Title: TAOK3 (Serine/threonine-protein kinase TAO3) in Gallus gallus

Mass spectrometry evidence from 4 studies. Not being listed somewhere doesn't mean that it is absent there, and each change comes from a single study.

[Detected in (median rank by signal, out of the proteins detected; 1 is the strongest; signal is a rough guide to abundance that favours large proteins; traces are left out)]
bursa of Fabricius (Gallus gallus with Reticuloendotheliosis virus) [#1000 of 5600 (1 study)]
DT40 cells [#1700 of 5100 (2 studies, 1600 to 1900)]
midbrain [#3400 of 5800 (1 study)]